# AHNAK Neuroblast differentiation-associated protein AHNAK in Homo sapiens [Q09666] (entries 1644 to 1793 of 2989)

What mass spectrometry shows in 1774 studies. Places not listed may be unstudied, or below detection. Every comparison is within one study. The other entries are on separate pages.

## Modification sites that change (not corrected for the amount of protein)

  S135 phosphorylation (Q09666): human MDA-MB-231 breast cancer cells | 500 nM HSND80 (24 h) vs DMSO | 3.8x lower (n=4)
  S135 phosphorylation (Q09666): human MIA PaCa-2 pancreatic cancer cells grown in 3D ultra-low adherence culture | ARS-1620 (6 h) vs DMSO | 7.7x lower (n=3)
  S135 phosphorylation (Q09666): human MIA PaCa-2 pancreatic cancer cells | MRTX1257 (24 h) vs DMSO | 2.2x lower (n=4)
  S135 phosphorylation (Q09666): human MIA PaCa-2 cells | 10% serum (10 min) vs untreated | 1.9x higher (n=4)
  S135 phosphorylation (Q09666): human ML-1 cells | 10% serum (10 min) vs untreated | 1.8x higher (n=4)
  S135 phosphorylation (Q09666): human MM.1S multiple myeloma cells | 18 nM carfilzomib (24 h) vs DMSO | 31x higher (n=3)
  S135 phosphorylation (Q09666): human OE19 oesophageal adenocarcinoma cells | lapatinib (2 h) vs DMSO | 6.1x lower (n=3)
  S135 phosphorylation (Q09666): human OVCAR-8 ovarian cancer cells | brigatinib (2.5 µM, 1 h) vs untreated | 4.8x lower (n=3)
  S135 phosphorylation (Q09666): human OVCAR-8 ovarian cancer cells | brigatinib (2.5 µM, 24 h) vs untreated | 3.6x lower (n=3)
  S135 phosphorylation (Q09666): human PANC-1 pancreatic carcinoma cells | vvDD-IL2 vaccinia virus infection vs mock | 1.4x higher (n=4)
  S135 phosphorylation (Q09666): human PC-3 prostate cancer cells, serum-starved overnight | clustered ephrin-A1-Fc (20 min) vs Fc control | 5.1x lower (n=4)
  S135 phosphorylation (Q09666): human retinal pigment epithelial cells | okadaic acid vs untreated | 2.4x higher (n=3)
  S135 phosphorylation (Q09666): human RPE1 epithelial cells | DYRK1B-SFB overexpression (doxycycline, 36 h) vs DYRK1B control line | 1.4x higher (n=2)
  S135 phosphorylation (Q09666): human RPE-1 retinal pigment epithelial cells | DYRK1A(WT)-SFB overexpression vs parental | 1.6x lower (n=4)
  S135 phosphorylation (Q09666): human RPE-1 retinal pigment epithelial cells | kinase-dead DYRK1A(K188R)-SFB vs wild-type DYRK1A-SFB overexpression | 1.8x higher (n=4)
  S135 phosphorylation (Q09666): differentiated human SGBS adipocytes at day 12 | 2 µM rosiglitazone vs solvent control | 2.7x lower (n=4)
  S135 phosphorylation (Q09666): human SH-SY5Y neuroblastoma cells, serum-starved for 4 h | insulin (10 nM, 15 min) vs unstimulated | 1.8x higher (n=5)
  S135 phosphorylation (Q09666): human SH-SY5Y neuroblastoma cells, serum-starved for 4 h | IGF-1 (10 nM, 15 min) vs unstimulated | 2.5x higher (n=6)
  S135 phosphorylation (Q09666): human SH-SY5Y neuroblastoma cells, serum-starved for 4 h | 1Ins analog (10 nM, 15 min) vs unstimulated | 2.8x higher (n=6)
  S135 phosphorylation (Q09666): human skin-derived mast cells cultured from skin | SCF (8 min) vs untreated | 36x higher (n=3)
  S135 phosphorylation (Q09666): human skin-derived mast cells cultured from skin | SCF (30 min) vs untreated | 25x higher (n=3)
  S135 phosphorylation (Q09666): human skin-derived mast cells cultured from foreskin tissue | SCF (8 min) vs untreated | 37x higher (n=3)
  S135 phosphorylation (Q09666): human skin-derived mast cells cultured from foreskin tissue | SCF (30 min) vs untreated | 25x higher (n=3)
  S135 phosphorylation (Q09666): human SW837 colorectal cancer cells | MRTX1257 (24 h) vs DMSO | 3.1x lower (n=4)
  S135 phosphorylation (Q09666): human T24 bladder cancer cells | hypoxia and glucose deprivation vs normoxia and glucose-replete | 3.1x lower (n=3)
  S135 phosphorylation (Q09666): CMAS knockout THP-1 macrophages stimulated with LPS | lipid-tethered Siglec-9 glycopolypeptide vs vehicle, both with LPS for 5 min | 1.5x higher (n=3)
  S135 phosphorylation (Q09666): human U251 glioblastoma cells | 1 µM ALGERNON (72 h) vs untreated | 2.3x higher (n=4)
  S135 phosphorylation (Q09666): human U2OS osteosarcoma cells | ionizing irradiation vs untreated, RNA-Bee lysis | 1.8x higher (n=3)
  S135 phosphorylation (Q09666): human WM239a melanoma cells stably expressing BRAF V600E | trametinib (1 µM, 2 h) vs DMSO | 45x lower (n=4)
  S135 phosphorylation (Q09666): orthotopic xenograft tumours of human HPAF-II pancreatic cancer cells in NSG mice | ETC-159 (56 h) vs vehicle | 1.6x higher (n=5)
  S1414 phosphorylation (Q09666): human PANC-1 pancreatic carcinoma cells | vvDD-IL2 vaccinia virus infection vs mock | 1.5x higher (n=4)
  S1445 phosphorylation (Q09666): human BT-474 cells | 10% serum (10 min) vs untreated | 10x lower (n=4)
  S1445 phosphorylation (Q09666): human HaCaT cells | 10% serum (10 min) vs untreated | 2.1x lower (n=4)
  S1445 phosphorylation (Q09666): human OVCAR5 ovarian cancer cells | cisplatin for 24 h vs untreated, V5-CT45 cells | 2.4x lower (n=4)
  S1445 phosphorylation (Q09666): human retinal pigment epithelial cells | okadaic acid vs untreated | 1.6x higher (n=3)
  S1445 phosphorylation (Q09666): human RPE-1 retinal pigment epithelial cells | DYRK1A(WT)-SFB overexpression vs parental | 1.7x lower (n=4)
  S1445 phosphorylation (Q09666): human RPE-1 retinal pigment epithelial cells | kinase-dead DYRK1A(K188R)-SFB vs wild-type DYRK1A-SFB overexpression | 2.2x higher (n=4)
  S1445 phosphorylation (Q09666): human skin-derived mast cells cultured from skin | SCF (8 min) vs untreated | 4x higher (n=3)
  S1452 phosphorylation (Q09666): human HaCaT cells | 10% serum (10 min) vs untreated | 3.6x higher (n=4)
  S1452 phosphorylation (Q09666): human MDA-MB-231 breast cancer cells | 500 nM HSND80 (24 h) vs DMSO | 2.7x higher (n=4)
  S1452 phosphorylation (Q09666): human ML-1 cells | 10% serum (10 min) vs untreated | 2.7x higher (n=4)
  S1452 phosphorylation (Q09666): human OVCAR5 ovarian cancer cells | cisplatin for 24 h vs untreated, V5 control cells | 3.1x lower (n=4)
  S1452 phosphorylation (Q09666): human OVCAR5 ovarian cancer cells | cisplatin for 24 h vs untreated, V5-CT45 cells | 5.1x lower (n=4)
  S1452 phosphorylation (Q09666): human PANC-1 pancreatic carcinoma cells | vvDD-IL2 vaccinia virus infection vs mock | 2.7x lower (n=4)
  S1452 phosphorylation (Q09666): differentiated human SGBS adipocytes at day 12 vs human SGBS preadipocytes | differentiated adipocytes (solvent) vs preadipocytes | quantified only in preadipocytes (n=4)
  S148 phosphorylation (Q09666): human PANC-1 pancreatic carcinoma cells | vvDD-IL2 vaccinia virus infection vs mock | 1.4x lower (n=4)
  S1571 phosphorylation (Q09666): human cardiac myocytes (HCM) in culture | 10% serum (10 min) vs untreated | 4.3x higher (n=4)
  S1571 phosphorylation (Q09666): human RPE-1 retinal pigment epithelial cells | DYRK1A(WT)-SFB overexpression vs parental | 1.6x lower (n=4)
  S1571 phosphorylation (Q09666): human RPE-1 retinal pigment epithelial cells | kinase-dead DYRK1A(K188R)-SFB vs wild-type DYRK1A-SFB overexpression | 2.1x higher (n=4)
  S1580 phosphorylation (Q09666): human BT-474 cells | 10% serum (10 min) vs untreated | 2.6x lower (n=4)
  S1580 phosphorylation (Q09666): human DLD-1 cells | 10% serum (10 min) vs untreated | 2.4x lower (n=4)
  S1580 phosphorylation (Q09666): human PANC-1 pancreatic carcinoma cells | vvDD-IL2 vaccinia virus infection vs mock | 2.6x lower (n=4)
  S1654 phosphorylation (Q09666): human BT-474 cells | 10% serum (10 min) vs untreated | 1.9x lower (n=4)
  S1654 phosphorylation (Q09666): human ML-1 cells | 10% serum (10 min) vs untreated | 2.2x higher (n=4)
  S1674 phosphorylation (Q09666): human cardiac myocytes (HCM) in culture | 10% serum (10 min) vs untreated | 4.6x lower (n=4)
  S1744 phosphorylation (Q09666): human PANC-1 pancreatic carcinoma cells | vvDD-IL2 vaccinia virus infection vs mock | 1.3x higher (n=4)
  S1747 phosphorylation (Q09666): human PANC-1 pancreatic carcinoma cells | vvDD-IL2 vaccinia virus infection vs mock | 1.4x lower (n=4)
  S1747 phosphorylation (Q09666): human retinal pigment epithelial cells | USP7 inhibitor (2 h) vs untreated | 1.3x higher (n=3)
  S1747 phosphorylation (Q09666): human retinal pigment epithelial cells | USP7 inhibitor (4 h) vs untreated | 2.2x higher (n=2)
  S1747 phosphorylation (Q09666): human retinal pigment epithelial cells | okadaic acid vs untreated | 2.4x higher (n=3)
  S1747 phosphorylation (Q09666): human RPE1 epithelial cells | DYRK1B-SFB overexpression (doxycycline, 36 h) vs DYRK1B control line | 4.3x higher (n=2)
  S176 phosphorylation (Q09666): human HEK293 cells | 14H SGK inhibitor vs DMSO, both with IGF1 | 1.8x lower (n=3)
  S177 phosphorylation (Q09666): human H1975 lung adenocarcinoma cells | osimertinib-resistant AZR4 vs sensitive parental, both treated with 50 nM osimertinib for 1 h | 1.7x higher (n=3)
  S177 phosphorylation (Q09666): human HEK293 cells | 14H SGK inhibitor vs DMSO, both with IGF1 | 1.8x lower (n=3)
  S177 phosphorylation (Q09666): human MCF7 breast cancer cells | tamoxifen-resistant (TAMR) vs parental, both serum-starved and unstimulated | 7.6x lower (n=3)
  S177 phosphorylation (Q09666): human MDA-MB-231 breast cancer cells | 500 nM HSND80 (4 h) vs DMSO | 3.1x lower (n=4)
  S177 phosphorylation (Q09666): human MM.1S multiple myeloma cells | 18 nM carfilzomib (24 h) vs DMSO | 24x higher (n=3)
  S177 phosphorylation (Q09666): human OVCAR5 ovarian cancer cells | cisplatin for 24 h vs untreated, V5 control cells | 1.8x lower (n=4)
  S177 phosphorylation (Q09666): human OVCAR5 ovarian cancer cells | cisplatin for 24 h vs untreated, V5-CT45 cells | 1.9x lower (n=4)
  S177 phosphorylation (Q09666): human PANC-1 pancreatic carcinoma cells | vvDD-IL2 vaccinia virus infection vs mock | 1.5x higher (n=4)
  S177 phosphorylation (Q09666): human retinal pigment epithelial cells | USP7 inhibitor (2 h) vs untreated | 1.5x lower (n=3)
  S177 phosphorylation (Q09666): human retinal pigment epithelial cells | USP7 inhibitor (4 h) vs untreated | 1.4x lower (n=2)
  S177 phosphorylation (Q09666): human RPE1 epithelial cells | DYRK1B-SFB overexpression (doxycycline, 36 h) vs DYRK1B control line | 1.5x lower (n=2)
  S177 phosphorylation (Q09666): differentiated human SGBS adipocytes at day 12 | 2 µM rosiglitazone vs solvent control | 2.3x lower (n=4)
  S177 phosphorylation (Q09666): differentiated human SGBS adipocytes at day 12 vs human SGBS preadipocytes | differentiated adipocytes (solvent) vs preadipocytes | 2.2x higher (n=4)
  S177 phosphorylation (Q09666): human skin-derived mast cells cultured from skin | SCF (30 min) vs untreated | 2.4x higher (n=3)
  S177 phosphorylation (Q09666): human skin-derived mast cells cultured from foreskin tissue | SCF (30 min) vs untreated | 2.4x higher (n=3)
  S177 phosphorylation (Q09666): human pluripotent stem cells differentiating into cerebral organoids | 8 days vs 0 min of differentiation | 1.5x lower (n=4)
  S177 phosphorylation (Q09666): human T24 bladder cancer cells | hypoxia and glucose deprivation vs normoxia and glucose-replete | 1.8x lower (n=3)
  S1782 phosphorylation (Q09666): human BT-474 cells | 10% serum (10 min) vs untreated | 2.4x lower (n=4)
  S1782 phosphorylation (Q09666): human ML-1 cells | 10% serum (10 min) vs untreated | 3.5x higher (n=4)
  S18 phosphorylation (Q09666): human BT-474 cells | 10% serum (10 min) vs untreated | 23x lower (n=4)
  S18 phosphorylation (Q09666): human OVCAR5 ovarian cancer cells | cisplatin for 24 h vs untreated, V5-CT45 cells | quantified only in CT45 untreated (n=4)
  S18 phosphorylation (Q09666): human retinal pigment epithelial cells | okadaic acid vs untreated | 1.5x higher (n=3)
  S1802 phosphorylation (Q09666): human BT-474 cells | 10% serum (10 min) vs untreated | 11x lower (n=4)
  S1856 phosphorylation (Q09666): human BT-474 cells | 10% serum (10 min) vs untreated | 1.9x lower (n=4)
  S1856 phosphorylation (Q09666): human ML-1 cells | 10% serum (10 min) vs untreated | 2.2x higher (n=4)
  S1923 phosphorylation (Q09666): human BT-474 cells | 10% serum (10 min) vs untreated | 1.9x lower (n=4)
  S1923 phosphorylation (Q09666): human ML-1 cells | 10% serum (10 min) vs untreated | 2.2x higher (n=4)
  S1990 phosphorylation (Q09666): human BT-474 cells | 10% serum (10 min) vs untreated | 1.9x lower (n=4)
  S1990 phosphorylation (Q09666): human ML-1 cells | 10% serum (10 min) vs untreated | 2.2x higher (n=4)
  S201 phosphorylation (Q09666): human OVCAR5 ovarian cancer cells | cisplatin for 24 h vs untreated, V5-CT45 cells | 2.4x lower (n=4)
  S201 phosphorylation (Q09666): human retinal pigment epithelial cells | USP7 inhibitor (4 h) vs untreated | 1.5x higher (n=2)
  S201 phosphorylation (Q09666): human retinal pigment epithelial cells | okadaic acid vs untreated | 1.9x higher (n=3)
  S2010 phosphorylation (Q09666): human cardiac myocytes (HCM) in culture | 10% serum (10 min) vs untreated | 4.6x lower (n=4)
  S2092 phosphorylation (Q09666): human HaCaT cells | 10% serum (10 min) vs untreated | 2.2x higher (n=4)
  S210 phosphorylation (Q09666): human 5637 bladder cancer cells | hypoxia and glucose deprivation vs normoxia and glucose-replete | 3x higher (n=3)
  S210 phosphorylation (Q09666): human A549 cells | HBSS starvation (1 h) vs fed DMEM | 2.4x higher (n=6)
  S210 phosphorylation (Q09666): human cardiac myocytes (HCM) in culture | 10% serum (10 min) vs untreated | 2.3x higher (n=4)
  S210 phosphorylation (Q09666): human DLD-1 cells | 10% serum (10 min) vs untreated | 3.7x higher (n=4)
  S210 phosphorylation (Q09666): human NCI-H358 lung cancer cells | MRTX1257 (24 h) vs DMSO | 1.4x lower (n=4)
  S210 phosphorylation (Q09666): human NCI-H358 lung cancer cells | MRTX1257 (72 h) vs DMSO | 1.5x lower (n=4)
  S210 phosphorylation (Q09666): human HaCaT cells | 10% serum (10 min) vs untreated | 2.1x higher (n=4)
  S210 phosphorylation (Q09666): human HCT116 cells | Salmonella infection (30 min) vs uninfected | 1.8x higher (n=3)
  S210 phosphorylation (Q09666): human HCT116 cells | Salmonella infection for 2 h vs 30 min | 1.5x lower (n=3)
  S210 phosphorylation (Q09666): left ventricle myocardium of adult humans | advanced heart failure vs non-failing control | 2.8x higher (n=8)
  S210 phosphorylation (Q09666): human ML-1 cells | 10% serum (10 min) vs untreated | 3.1x higher (n=4)
  S210 phosphorylation (Q09666): human MM.1S multiple myeloma cells | 18 nM carfilzomib (24 h) vs DMSO | 21x higher (n=3)
  S210 phosphorylation (Q09666): human retinal pigment epithelial cells | USP7 inhibitor (2 h) vs untreated | 1.4x higher (n=3)
  S210 phosphorylation (Q09666): human retinal pigment epithelial cells | USP7 inhibitor (4 h) vs untreated | 1.7x higher (n=2)
  S210 phosphorylation (Q09666): differentiated human SGBS adipocytes at day 12 | 2 µM rosiglitazone vs solvent control | 1.7x lower (n=4)
  S210 phosphorylation (Q09666): differentiated human SGBS adipocytes at day 12 vs human SGBS preadipocytes | differentiated adipocytes (solvent) vs preadipocytes | 1.6x higher (n=4)
  S210 phosphorylation (Q09666): human skin-derived mast cells cultured from skin | SCF (8 min) vs untreated | 27x higher (n=3)
  S210 phosphorylation (Q09666): human SW-480 colorectal adenocarcinoma cells | LB-100 (4 µM, 12 h) vs untreated | 2x higher (n=4)
  S210 phosphorylation (Q09666): human T24 bladder cancer cells | hypoxia and glucose deprivation vs normoxia and glucose-replete | 1.8x higher (n=3)
  S210 phosphorylation (Q09666): CMAS knockout THP-1 macrophages stimulated with LPS | lipid-tethered Siglec-9 glycopolypeptide vs vehicle, both with LPS for 5 min | 1.5x higher (n=3)
  S210 phosphorylation (Q09666): human U2OS cells | longdaysin (10 µM, 48 h) vs DMSO | 1.4x lower (n=3)
  S210 phosphorylation (Q09666): orthotopic xenograft tumours of human HPAF-II pancreatic cancer cells in NSG mice | ETC-159 (56 h) vs vehicle | 1.7x higher (n=5)
  S2118 phosphorylation (Q09666): human BT-474 cells | 10% serum (10 min) vs untreated | 1.9x lower (n=4)
  S2118 phosphorylation (Q09666): human ML-1 cells | 10% serum (10 min) vs untreated | 2.2x higher (n=4)
  S212 phosphorylation (Q09666): human A549 cells | HBSS starvation (1 h) vs fed DMEM | 2.6x higher (n=6)
  S212 phosphorylation (Q09666): human DLD-1 cells | 10% serum (10 min) vs untreated | 2000x lower (n=4)
  S212 phosphorylation (Q09666): human NCI-H358 lung cancer cells | MRTX1257 (24 h) vs DMSO | 1.5x lower (n=4)
  S212 phosphorylation (Q09666): human HaCaT cells | 10% serum (10 min) vs untreated | 200x lower (n=4)
  S212 phosphorylation (Q09666): human HCT116 cells | Salmonella infection (30 min) vs uninfected | 1.9x higher (n=3)
  S212 phosphorylation (Q09666): human HCT116 cells | Salmonella infection for 2 h vs 30 min | 1.8x lower (n=3)
  S212 phosphorylation (Q09666): human MIA PaCa-2 pancreatic cancer cells | MRTX1257 (24 h) vs DMSO | 1.8x higher (n=4)
  S212 phosphorylation (Q09666): human ML-1 cells | 10% serum (10 min) vs untreated | 330x lower (n=4)
  S212 phosphorylation (Q09666): human MM.1S multiple myeloma cells | 18 nM carfilzomib (24 h) vs DMSO | 20x higher (n=3)
  S212 phosphorylation (Q09666): human retinal pigment epithelial cells | USP7 inhibitor (2 h) vs untreated | 2.3x higher (n=3)
  S212 phosphorylation (Q09666): human retinal pigment epithelial cells | USP7 inhibitor (4 h) vs untreated | 3.6x higher (n=2)
  S212 phosphorylation (Q09666): differentiated human SGBS adipocytes at day 12 | 2 µM rosiglitazone vs solvent control | 1.7x lower (n=4)
  S212 phosphorylation (Q09666): human SH-SY5Y neuroblastoma cells, serum-starved for 4 h | insulin (10 nM, 15 min) vs unstimulated | 2.1x lower (n=5)
  S212 phosphorylation (Q09666): human SH-SY5Y neuroblastoma cells, serum-starved for 4 h | IGF-1 (10 nM, 15 min) vs unstimulated | 1.8x lower (n=6)
  S212 phosphorylation (Q09666): human U2OS cells | SP600125 (10 µM, 48 h) vs DMSO | 1.3x lower (n=3)
  S2138 phosphorylation (Q09666): human OVCAR5 ovarian cancer cells | cisplatin for 24 h vs untreated, V5 control cells | quantified only in V5 untreated (n=4)
  S2138 phosphorylation (Q09666): human retinal pigment epithelial cells | okadaic acid vs untreated | 12x higher (n=3)
  S2138 and/or S3766 and/or S4022 phosphorylation (Q09666): human BT-474 cells | 10% serum (10 min) vs untreated | 3.1x lower (n=4)
  S2138 and/or S3766 and/or S4022 phosphorylation (Q09666): human cardiac myocytes (HCM) in culture | 10% serum (10 min) vs untreated | 3x lower (n=4)
  S2138 and/or S3766 and/or S4022 phosphorylation (Q09666): human ML-1 cells | 10% serum (10 min) vs untreated | 5.4x lower (n=4)
  S2150 phosphorylation (Q09666): human retinal pigment epithelial cells | USP7 inhibitor (4 h) vs untreated | 1.5x higher (n=2)
  S2150 phosphorylation (Q09666): human retinal pigment epithelial cells | okadaic acid vs untreated | 2.6x higher (n=3)
  S216 phosphorylation (Q09666): human A549-ACE2 cells | SARS-CoV-2 infection (24 h) vs mock | 2.4x higher (n=3)
  S216 phosphorylation (Q09666): human H1944 lung adenocarcinoma cells grown after hormone deprivation | hydrocortisone (2.75 µM, 48 h) vs vehicle | 5x higher (n=3)
  S216 phosphorylation (Q09666): human HCT116 cells | Salmonella infection (2 h) vs uninfected | 1.6x higher (n=3)
  S216 phosphorylation (Q09666): mononuclear cells from acute myeloid leukemia patient blood, snap-frozen | overnight delay vs direct processing, both snap-frozen | 1.9x higher (n=2)
  S216 phosphorylation (Q09666): human MCF7 breast cancer cells | tamoxifen-resistant (TAMR) vs parental, both serum-starved and unstimulated | 13x lower (n=3)
  S216 phosphorylation (Q09666): human MM.1S multiple myeloma cells | 18 nM carfilzomib (24 h) vs DMSO | 96x higher (n=3)
  S216 phosphorylation (Q09666): human PANC-1 pancreatic carcinoma cells | vvDD-IL2 vaccinia virus infection vs mock | 1.3x lower (n=4)
  S216 phosphorylation (Q09666): human retinal pigment epithelial cells | USP7 inhibitor (2 h) vs untreated | 1.5x higher (n=3)